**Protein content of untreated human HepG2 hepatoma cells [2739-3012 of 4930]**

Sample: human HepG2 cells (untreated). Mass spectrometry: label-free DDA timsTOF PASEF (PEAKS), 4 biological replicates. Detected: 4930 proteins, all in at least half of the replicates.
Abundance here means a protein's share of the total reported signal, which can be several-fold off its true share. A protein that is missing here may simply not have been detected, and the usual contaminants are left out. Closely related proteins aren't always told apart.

2739. ITCH – E3 ubiquitin-protein ligase Itchy homolog [Q96J02]; 57 ppm
2740. HECTD1 – E3 ubiquitin-protein ligase HECTD1 [Q9ULT8]; 57 ppm
2741. MISP – Mitotic interactor and substrate of PLK1 [Q8IVT2]; 57 ppm
2742. WDR43 – WD repeat-containing protein 43 [Q15061]; 57 ppm
2743. XPNPEP3 – Xaa-Pro aminopeptidase 3 [Q9NQH7]; 57 ppm
2744. NUTF2 – Nuclear transport factor 2 [P61970]; 57 ppm
2745. ANAPC1 – Anaphase-promoting complex subunit 1 [Q9H1A4]; 57 ppm
2746. TNKS1BP1 – 182 kDa tankyrase-1-binding protein [Q9C0C2]; 57 ppm
2747. SPOUT1 – 28S rRNA (uridine-N(3))-methyltransferase [Q5T280]; 57 ppm
2748. TAF6 – Transcription initiation factor TFIID subunit 6 [P49848]; 57 ppm
2749. LEO1 – RNA polymerase-associated protein LEO1 [Q8WVC0]; 57 ppm
2750. NIBAN2 – Protein Niban 2 [Q96TA1]; 57 ppm
2751. HDDC3 – Guanosine-3',5'-bis(diphosphate) 3'-pyrophosphohydrolase MESH1 [Q8N4P3]; 57 ppm
2752. EMC4 – ER membrane protein complex subunit 4 [Q5J8M3]; 57 ppm
2753. RP9 – Retinitis pigmentosa 9 protein [Q8TA86]; 57 ppm
2754. GPN1 – GPN-loop GTPase 1 [Q9HCN4]; 57 ppm
2755. CAAP1 – Caspase activity and apoptosis inhibitor 1 [Q9H8G2]; 56 ppm
2756. EPHB4 – Ephrin type-B receptor 4 [P54760]; 56 ppm
2757. NOMO1 – BOS complex subunit NOMO1 [Q15155]; 56 ppm
2758. AP3B1 – AP-3 complex subunit beta-1 [O00203]; 56 ppm
2759. VPS29 – Vacuolar protein sorting-associated protein 29 [Q9UBQ0]; 56 ppm
2760. ERBIN – Erbin [Q96RT1]; 56 ppm
2761. SYAP1 – Synapse-associated protein 1 [Q96A49]; 56 ppm
2762. NUCKS1 – Nuclear ubiquitous casein and cyclin-dependent kinase substrate 1 [Q9H1E3]; 56 ppm
2763. SLC26A6 – Solute carrier family 26 member 6 [Q9BXS9]; 56 ppm
2764. TRIM27 – Zinc finger protein RFP [P14373]; 56 ppm
2765. UBR1 – E3 ubiquitin-protein ligase UBR1 [Q8IWV7]; 56 ppm
2766. RIGI – Antiviral innate immune response receptor RIG-I [O95786]; 56 ppm
2767. COPS5 – COP9 signalosome complex subunit 5 [Q92905]; 56 ppm
2768. HNF4A – Hepatocyte nuclear factor 4-alpha [P41235]; 56 ppm
2769. GNE – Bifunctional UDP-N-acetylglucosamine 2-epimerase/N-acetylmannosamine kinase [Q9Y223]; 56 ppm
2770. NLE1 – Notchless protein homolog 1 [Q9NVX2]; 56 ppm
2771. PIP4K2C – Phosphatidylinositol 5-phosphate 4-kinase type-2 gamma [Q8TBX8]; 56 ppm
2772. MRFAP1 – MORF4 family-associated protein 1 [Q9Y605]; 56 ppm
2773. CRNKL1 – Crooked neck-like protein 1 [Q9BZJ0]; 56 ppm
2774. DOCK7 – Dedicator of cytokinesis protein 7 [Q96N67]; 56 ppm
2775. PPP4R2 – Serine/threonine-protein phosphatase 4 regulatory subunit 2 [Q9NY27]; 56 ppm
2776. RAB3GAP1 – Rab3 GTPase-activating protein catalytic subunit [Q15042]; 56 ppm
2777. EBP – 3-beta-hydroxysteroid-Delta(8),Delta(7)-isomerase [Q15125]; 56 ppm
2778. INTS1 – Integrator complex subunit 1 [Q8N201]; 56 ppm
2779. PIR – Pirin [O00625]; 56 ppm
2780. SEPTIN10 – Septin-10 [Q9P0V9]; 56 ppm
2781. GSK3B – Glycogen synthase kinase-3 beta [P49841]; 56 ppm
2782. POLD2 – DNA polymerase delta subunit 2 [P49005]; 56 ppm
2783. ECSIT – Evolutionarily conserved signaling intermediate in Toll pathway, mitochondrial [Q9BQ95]; 56 ppm
2784. STX8 – Syntaxin-8 [Q9UNK0]; 56 ppm
2785. SH3BGRL3 – SH3 domain-binding glutamic acid-rich-like protein 3 [Q9H299]; 56 ppm
2786. SEPTIN8 – Septin-8 [Q92599]; 56 ppm
2787. KAT7 – Histone acetyltransferase KAT7 [O95251]; 56 ppm
2788. AAAS – Aladin [Q9NRG9]; 56 ppm
2789. ELF1 – ETS-related transcription factor Elf-1 [P32519]; 56 ppm
2790. RPP38 – Ribonuclease P protein subunit p38 [P78345]; 56 ppm
2791. MAP2K2 – Dual specificity mitogen-activated protein kinase kinase 2 [P36507]; 56 ppm
2792. MMS19 – MMS19 nucleotide excision repair protein homolog [Q96T76]; 55 ppm
2793. PHLDB2 – Pleckstrin homology-like domain family B member 2 [Q86SQ0]; 55 ppm
2794. SEPTIN6 – Septin-6 [Q14141]; 55 ppm
2795. MRPS11 – Small ribosomal subunit protein uS11m [P82912]; 55 ppm
2796. INO80C – INO80 complex subunit C [Q6PI98]; 55 ppm
2797. MRPL18 – Large ribosomal subunit protein uL18m [Q9H0U6]; 55 ppm
2798. USP24 – Ubiquitin carboxyl-terminal hydrolase 24 [Q9UPU5]; 55 ppm
2799. NFATC2IP – NFATC2-interacting protein [Q8NCF5]; 55 ppm
2800. DICER1 – Endoribonuclease Dicer [Q9UPY3]; 55 ppm
2801. SGO2 – Shugoshin 2 [Q562F6]; 55 ppm
2802. DSC2 – Desmocollin-2 [Q02487]; 55 ppm
2803. SAR1B – Small COPII coat GTPase SAR1B [Q9Y6B6]; 55 ppm
2804. THBS1 – Thrombospondin-1 [P07996]; 55 ppm
2805. HYPK – Huntingtin-interacting protein K [Q9NX55]; 55 ppm
2806. ARFIP2 – Arfaptin-2 [P53365]; 55 ppm
2807. KIF11 – Kinesin-like protein KIF11 [P52732]; 55 ppm
2808. TRUB2 – Pseudouridylate synthase TRUB2, mitochondrial [O95900]; 55 ppm
2809. PHLDB1 – Pleckstrin homology-like domain family B member 1 [Q86UU1]; 55 ppm
2810. SPATA20 – Spermatogenesis-associated protein 20 [Q8TB22]; 55 ppm
2811. DNMT3A – DNA (cytosine-5)-methyltransferase 3A [Q9Y6K1]; 55 ppm
2812. MADD – MAP kinase-activating death domain protein [Q8WXG6]; 55 ppm
2813. FHOD1 – FH1/FH2 domain-containing protein 1 [Q9Y613]; 55 ppm
2814. JMJD6 – Bifunctional arginine demethylase and lysyl-hydroxylase JMJD6 [Q6NYC1]; 55 ppm
2815. SETD3 – Actin-histidine N-methyltransferase [Q86TU7]; 55 ppm
2816. VCPIP1 – Deubiquitinating protein VCPIP1 [Q96JH7]; 55 ppm
2817. GGA2 – ADP-ribosylation factor-binding protein GGA2 [Q9UJY4]; 55 ppm
2818. SPNS1 – Protein spinster homolog 1 [Q9H2V7]; 54 ppm
2819. TRIM33 – E3 ubiquitin-protein ligase TRIM33 [Q9UPN9]; 54 ppm
2820. RACGAP1 – Rac GTPase-activating protein 1 [Q9H0H5]; 54 ppm
2821. UBA6 – Ubiquitin-like modifier-activating enzyme 6 [A0AVT1]; 54 ppm
2822. PSMB10 – Proteasome subunit beta type-10 [P40306]; 54 ppm
2823. COPS2 – COP9 signalosome complex subunit 2 [P61201]; 54 ppm
2824. DNTTIP1 – Deoxynucleotidyltransferase terminal-interacting protein 1 [Q9H147]; 54 ppm
2825. TICRR – Treslin [Q7Z2Z1]; 54 ppm
2826. PRCC – Proline-rich protein PRCC [Q92733]; 54 ppm
2827. ATG4B – Cysteine protease ATG4B [Q9Y4P1]; 54 ppm
2828. PALMD – Palmdelphin [Q9NP74]; 54 ppm
2829. GINS3 – DNA replication complex GINS protein PSF3 [Q9BRX5]; 54 ppm
2830. ARID1B – AT-rich interactive domain-containing protein 1B [Q8NFD5]; 54 ppm
2831. PPP1R9B – Neurabin-2 [Q96SB3]; 54 ppm
2832. TMEM115 – Transmembrane protein 115 [Q12893]; 54 ppm
2833. TGM2 – Protein-glutamine gamma-glutamyltransferase 2 [P21980]; 54 ppm
2834. SPRYD4 – SPRY domain-containing protein 4 [Q8WW59]; 54 ppm
2835. MCU – Calcium uniporter protein, mitochondrial [Q8NE86]; 54 ppm
2836. KIF23 – Kinesin-like protein KIF23 [Q02241]; 54 ppm
2837. NHS – Actin remodeling regulator NHS [Q6T4R5]; 54 ppm
2838. COQ8A – Atypical kinase COQ8A, mitochondrial [Q8NI60]; 54 ppm
2839. MAGED1 – Melanoma-associated antigen D1 [Q9Y5V3]; 54 ppm
2840. HELZ2 – 3'-5' exoribonuclease HELZ2 [Q9BYK8]; 54 ppm
2841. CBR4 – 3-oxoacyl-[acyl-carrier-protein] reductase [Q8N4T8]; 54 ppm
2842. WDR48 – WD repeat-containing protein 48 [Q8TAF3]; 53 ppm
2843. OSGEP – tRNA N6-adenosine threonylcarbamoyltransferase [Q9NPF4]; 53 ppm
2844. DNAJC2 – DnaJ homolog subfamily C member 2 [Q99543]; 53 ppm
2845. PHYHIPL – Phytanoyl-CoA hydroxylase-interacting protein-like [Q96FC7]; 53 ppm
2846. ERCC6L – DNA excision repair protein ERCC-6-like [Q2NKX8]; 53 ppm
2847. C5orf24 – UPF0461 protein C5orf24 [Q7Z6I8]; 53 ppm
2848. TMEM33 – Transmembrane protein 33 [P57088]; 53 ppm
2849. KATNB1 – Katanin p80 WD40 repeat-containing subunit B1 [Q9BVA0]; 53 ppm
2850. KYNU – Kynureninase [Q16719]; 53 ppm
2851. POGZ – Pogo transposable element with ZNF domain [Q7Z3K3]; 53 ppm
2852. B4GALT1 – Beta-1,4-galactosyltransferase 1 [P15291]; 53 ppm
2853. TP53I3 – Quinone oxidoreductase PIG3 [Q53FA7]; 53 ppm
2854. NSD2 – Histone-lysine N-methyltransferase NSD2 [O96028]; 53 ppm
2855. CARM1 – Histone-arginine methyltransferase CARM1 [Q86X55]; 53 ppm
2856. GTF3C3 – General transcription factor 3C polypeptide 3 [Q9Y5Q9]; 53 ppm
2857. NIT1 – Deaminated glutathione amidase [Q86X76]; 53 ppm
2858. DIMT1 – Dimethyladenosine transferase [Q9UNQ2]; 53 ppm
2859. DNAJC13 – DnaJ homolog subfamily C member 13 [O75165]; 53 ppm
2860. PKLR – Pyruvate kinase PKLR [P30613]; 53 ppm
2861. GLB1 – Beta-galactosidase [P16278]; 53 ppm
2862. EED – Polycomb protein EED [O75530]; 53 ppm
2863. CEP170 – Centrosomal protein of 170 kDa [Q5SW79]; 53 ppm
2864. ZNF687 – Zinc finger protein 687 [Q8N1G0]; 53 ppm
2865. ARL6IP4 – ADP-ribosylation factor-like protein 6-interacting protein 4 [Q66PJ3]; 53 ppm
2866. UQCRFS1 – Cytochrome b-c1 complex subunit Rieske, mitochondrial [P47985]; 53 ppm
2867. TIPRL – TIP41-like protein [O75663]; 53 ppm
2868. ITGA1 – Integrin alpha-1 [P56199]; 53 ppm
2869. ERAL1 – GTPase Era, mitochondrial [O75616]; 53 ppm
2870. WIPF2 – WAS/WASL-interacting protein family member 2 [Q8TF74]; 53 ppm
2871. RING1 – E3 ubiquitin-protein ligase RING1 [Q06587]; 53 ppm
2872. CDK6 – Cyclin-dependent kinase 6 [Q00534]; 53 ppm
2873. SRP19 – Signal recognition particle 19 kDa protein [P09132]; 53 ppm
2874. HBS1L – HBS1-like protein [Q9Y450]; 53 ppm
2875. RBPMS – RNA-binding protein with multiple splicing [Q93062]; 52 ppm
2876. EMC3 – ER membrane protein complex subunit 3 [Q9P0I2]; 52 ppm
2877. PITPNA – Phosphatidylinositol transfer protein alpha isoform [Q00169]; 52 ppm
2878. MRPL34 – Large ribosomal subunit protein bL34m [Q9BQ48]; 52 ppm
2879. ZFPL1 – Zinc finger protein-like 1 [O95159]; 52 ppm
2880. DST – Dystonin [Q03001]; 52 ppm
2881. UAP1 – UDP-N-acetylhexosamine pyrophosphorylase [Q16222]; 52 ppm
2882. COG7 – Conserved oligomeric Golgi complex subunit 7 [P83436]; 52 ppm
2883. KDM2A – Lysine-specific demethylase 2A [Q9Y2K7]; 52 ppm
2884. PKP4 – Plakophilin-4 [Q99569]; 52 ppm
2885. DDA1 – DET1- and DDB1-associated protein 1 [Q9BW61]; 52 ppm
2886. VAV2 – Guanine nucleotide exchange factor VAV2 [P52735]; 52 ppm
2887. CHAF1B – Chromatin assembly factor 1 subunit B [Q13112]; 52 ppm
2888. NT5DC2 – 5'-nucleotidase domain-containing protein 2 [Q9H857]; 52 ppm
2889. NKD1 – Protein naked cuticle homolog 1 [Q969G9]; 52 ppm
2890. PHF8 – Histone lysine demethylase PHF8 [Q9UPP1]; 52 ppm
2891. CCDC59 – Thyroid transcription factor 1-associated protein 26 [Q9P031]; 52 ppm
2892. NAGK – N-acetyl-D-glucosamine kinase [Q9UJ70]; 52 ppm
2893. ATG9A – Autophagy-related protein 9A [Q7Z3C6]; 52 ppm
2894. CCDC22 – Coiled-coil domain-containing protein 22 [O60826]; 52 ppm
2895. TGFBR3 – Transforming growth factor beta receptor type 3 [Q03167]; 52 ppm
2896. NELFB – Negative elongation factor B [Q8WX92]; 52 ppm
2897. BET1L – BET1-like protein [Q9NYM9]; 52 ppm
2898. SGSH – N-sulphoglucosamine sulphohydrolase [P51688]; 52 ppm
2899. CSK – Tyrosine-protein kinase CSK [P41240]; 52 ppm
2900. ACOX2 – Peroxisomal acyl-coenzyme A oxidase 2 [Q99424]; 51 ppm
2901. SPECC1L – Cytospin-A [Q69YQ0]; 51 ppm
2902. SUZ12 – Polycomb protein SUZ12 [Q15022]; 51 ppm
2903. MAGI1 – Membrane-associated guanylate kinase, WW and PDZ domain-containing protein 1 [Q96QZ7]; 51 ppm
2904. PPP1R10 – Serine/threonine-protein phosphatase 1 regulatory subunit 10 [Q96QC0]; 51 ppm
2905. MRPL48 – Large ribosomal subunit protein mL48 [Q96GC5]; 51 ppm
2906. C1orf226 – Uncharacterized protein C1orf226 [A1L170]; 51 ppm
2907. RAB11FIP4 – Rab11 family-interacting protein 4 [Q86YS3]; 51 ppm
2908. ATP2C1 – Calcium-transporting ATPase type 2C member 1 [P98194]; 51 ppm
2909. EXOSC8 – Exosome complex component RRP43 [Q96B26]; 51 ppm
2910. MRPL12 – Large ribosomal subunit protein bL12m [P52815]; 51 ppm
2911. GABPA – GA-binding protein alpha chain [Q06546]; 51 ppm
2912. DDX49 – Probable ATP-dependent RNA helicase DDX49 [Q9Y6V7]; 51 ppm
2913. RAB2B – Ras-related protein Rab-2B [Q8WUD1]; 51 ppm
2914. FAM98B – Protein FAM98B [Q52LJ0]; 51 ppm
2915. NGDN – Neuroguidin [Q8NEJ9]; 51 ppm
2916. CEACAM1 – Cell adhesion molecule CEACAM1 [P13688]; 51 ppm
2917. LARS2 – Leucine--tRNA ligase, mitochondrial [Q15031]; 51 ppm
2918. KSR1 – Kinase suppressor of Ras 1 [Q8IVT5]; 51 ppm
2919. NEDD1 – Protein NEDD1 [Q8NHV4]; 51 ppm
2920. RTRAF – RNA transcription, translation and transport factor protein [Q9Y224]; 51 ppm
2921. RPP30 – Ribonuclease P protein subunit p30 [P78346]; 51 ppm
2922. INCENP – Inner centromere protein [Q9NQS7]; 51 ppm
2923. ATP6V1C1 – V-type proton ATPase subunit C 1 [P21283]; 51 ppm
2924. VPS52 – Vacuolar protein sorting-associated protein 52 homolog [Q8N1B4]; 51 ppm
2925. KIF1C – Kinesin-like protein KIF1C [O43896]; 51 ppm
2926. NFAT5 – Nuclear factor of activated T-cells 5 [O94916]; 51 ppm
2927. SMARCD2 – SWI/SNF-related matrix-associated actin-dependent regulator of chromatin subfamily D member 2 [Q92925]; 51 ppm
2928. PUM3 – Pumilio homolog 3 [Q15397]; 51 ppm
2929. KIF1B – Kinesin-like protein KIF1B [O60333]; 51 ppm
2930. ARMCX3 – Armadillo repeat-containing X-linked protein 3 [Q9UH62]; 51 ppm
2931. BAZ2A – Bromodomain adjacent to zinc finger domain protein 2A [Q9UIF9]; 51 ppm
2932. ZFYVE19 – Abscission/NoCut checkpoint regulator [Q96K21]; 51 ppm
2933. SPATS2 – Spermatogenesis-associated serine-rich protein 2 [Q86XZ4]; 51 ppm
2934. CSTF2T – Cleavage stimulation factor subunit 2 tau variant [Q9H0L4]; 51 ppm
2935. PPP4R1 – Serine/threonine-protein phosphatase 4 regulatory subunit 1 [Q8TF05]; 51 ppm
2936. GTF2B – Transcription initiation factor IIB [Q00403]; 51 ppm
2937. PEX5 – Peroxisomal targeting signal 1 receptor [P50542]; 51 ppm
2938. AURKB – Aurora kinase B [Q96GD4]; 51 ppm
2939. ANXA1 – Annexin A1 [P04083]; 51 ppm
2940. ZNF281 – Zinc finger protein 281 [Q9Y2X9]; 51 ppm
2941. FAM120A – Constitutive coactivator of PPAR-gamma-like protein 1 [Q9NZB2]; 51 ppm
2942. TSG101 – Tumor susceptibility gene 101 protein [Q99816]; 51 ppm
2943. ASCC1 – Activating signal cointegrator 1 complex subunit 1 [Q8N9N2]; 50 ppm
2944. KNOP1 – Lysine-rich nucleolar protein 1 [Q1ED39]; 50 ppm
2945. MRPL37 – Large ribosomal subunit protein mL37 [Q9BZE1]; 50 ppm
2946. FKBP9 – Peptidyl-prolyl cis-trans isomerase FKBP9 [O95302]; 50 ppm
2947. TCF25 – Ribosome quality control complex subunit TCF25 [Q9BQ70]; 50 ppm
2948. ALDH1L1 – Cytosolic 10-formyltetrahydrofolate dehydrogenase [O75891]; 50 ppm
2949. MCAT – Malonyl-CoA-acyl carrier protein transacylase, mitochondrial [Q8IVS2]; 50 ppm
2950. MRPS10 – Small ribosomal subunit protein uS10m [P82664]; 50 ppm
2951. NBAS – NBAS subunit of NRZ tethering complex [A2RRP1]; 50 ppm
2952. CSRP1 – Cysteine and glycine-rich protein 1 [P21291]; 50 ppm
2953. LRWD1 – Leucine-rich repeat and WD repeat-containing protein 1 [Q9UFC0]; 50 ppm
2954. MAPK3 – Mitogen-activated protein kinase 3 [P27361]; 50 ppm
2955. GPATCH4 – G patch domain-containing protein 4 [Q5T3I0]; 50 ppm
2956. ANKRD17 – Ankyrin repeat domain-containing protein 17 [O75179]; 50 ppm
2957. RNF169 – E3 ubiquitin-protein ligase RNF169 [Q8NCN4]; 50 ppm
2958. ATP1B3 – Sodium/potassium-transporting ATPase subunit beta-3 [P54709]; 50 ppm
2959. ZC3HAV1L – Zinc finger CCCH-type antiviral protein 1-like [Q96H79]; 50 ppm
2960. RHOG – Rho-related GTP-binding protein RhoG [P84095]; 50 ppm
2961. MLYCD – Malonyl-CoA decarboxylase, mitochondrial [O95822]; 50 ppm
2962. CDC73 – Parafibromin [Q6P1J9]; 50 ppm
2963. MTARC1 – Mitochondrial amidoxime-reducing component 1 [Q5VT66]; 50 ppm
2964. TMEM245 – Transmembrane protein 245 [Q9H330]; 50 ppm
2965. MRPL14 – Large ribosomal subunit protein uL14m [Q6P1L8]; 50 ppm
2966. SPG21 – Maspardin [Q9NZD8]; 50 ppm
2967. PFDN1 – Prefoldin subunit 1 [O60925]; 50 ppm
2968. GOSR1 – Golgi SNAP receptor complex member 1 [O95249]; 50 ppm
2969. MRPL32 – Large ribosomal subunit protein bL32m [Q9BYC8]; 50 ppm
2970. UBFD1 – Ubiquitin domain-containing protein UBFD1 [O14562]; 50 ppm
2971. BICD2 – Protein bicaudal D homolog 2 [Q8TD16]; 50 ppm
2972. MYORG – Myogenesis-regulating glycosidase [Q6NSJ0]; 50 ppm
2973. PIP4K2B – Phosphatidylinositol 5-phosphate 4-kinase type-2 beta [P78356]; 50 ppm
2974. TBK1 – Serine/threonine-protein kinase TBK1 [Q9UHD2]; 50 ppm
2975. SPEN – Msx2-interacting protein [Q96T58]; 50 ppm
2976. RBBP5 – Retinoblastoma-binding protein 5 [Q15291]; 50 ppm
2977. ATG16L1 – Autophagy-related protein 16-1 [Q676U5]; 50 ppm
2978. THOC2 – THO complex subunit 2 [Q8NI27]; 50 ppm
2979. SEC62 – Translocation protein SEC62 [Q99442]; 50 ppm
2980. RSL24D1 – Probable ribosome biogenesis protein RLP24 [Q9UHA3]; 50 ppm
2981. COG3 – Conserved oligomeric Golgi complex subunit 3 [Q96JB2]; 50 ppm
2982. BDH1 – D-beta-hydroxybutyrate dehydrogenase, mitochondrial [Q02338]; 50 ppm
2983. PDCD4 – Programmed cell death protein 4 [Q53EL6]; 49 ppm
2984. LRRC41 – Leucine-rich repeat-containing protein 41 [Q15345]; 49 ppm
2985. USP13 – Ubiquitin carboxyl-terminal hydrolase 13 [Q92995]; 49 ppm
2986. POLR2K – DNA-directed RNA polymerases I, II, and III subunit RPABC4 [P53803]; 49 ppm
2987. ARHGAP17 – Rho GTPase-activating protein 17 [Q68EM7]; 49 ppm
2988. STRIP1 – Striatin-interacting protein 1 [Q5VSL9]; 49 ppm
2989. NUDCD2 – NudC domain-containing protein 2 [Q8WVJ2]; 49 ppm
2990. GATD1 – Glutamine amidotransferase-like class 1 domain-containing protein 1 [Q8NB37]; 49 ppm
2991. DGCR8 – Microprocessor complex subunit DGCR8 [Q8WYQ5]; 49 ppm
2992. SELENOI – Ethanolaminephosphotransferase 1 [Q9C0D9]; 49 ppm
2993. SURF1 – Surfeit locus protein 1 [Q15526]; 49 ppm
2994. MRM3 – rRNA methyltransferase 3, mitochondrial [Q9HC36]; 49 ppm
2995. MAGT1 – Dolichyl-diphosphooligosaccharide--protein glycosyltransferase subunit MAGT1 [Q9H0U3]; 49 ppm
2996. COIL – Coilin [P38432]; 49 ppm
2997. SHROOM1 – Protein Shroom1 [Q2M3G4]; 49 ppm
2998. RBM27 – RNA-binding protein 27 [Q9P2N5]; 49 ppm
2999. CIZ1 – Cip1-interacting zinc finger protein [Q9ULV3]; 49 ppm
3000. NECAP1 – Adaptin ear-binding coat-associated protein 1 [Q8NC96]; 49 ppm
3001. PWP1 – Periodic tryptophan protein 1 homolog [Q13610]; 49 ppm
3002. IFI35 – Interferon-induced 35 kDa protein [P80217]; 49 ppm
3003. AGK – Acylglycerol kinase, mitochondrial [Q53H12]; 49 ppm
3004. DHX33 – ATP-dependent RNA helicase DHX33 [Q9H6R0]; 49 ppm
3005. PPP1R9A – Neurabin-1 [Q9ULJ8]; 48 ppm
3006. EMC7 – Endoplasmic reticulum membrane protein complex subunit 7 [Q9NPA0]; 48 ppm
3007. ACAD8 – Isobutyryl-CoA dehydrogenase, mitochondrial [Q9UKU7]; 48 ppm
3008. CHTF18 – Chromosome transmission fidelity protein 18 homolog [Q8WVB6]; 48 ppm
3009. DDX55 – ATP-dependent RNA helicase DDX55 [Q8NHQ9]; 48 ppm
3010. TBCC – Tubulin-specific chaperone C [Q15814]; 48 ppm
3011. STK24 – Serine/threonine-protein kinase 24 [Q9Y6E0]; 48 ppm
3012. ACBD5 – Acyl-CoA-binding domain-containing protein 5 [Q5T8D3]; 48 ppm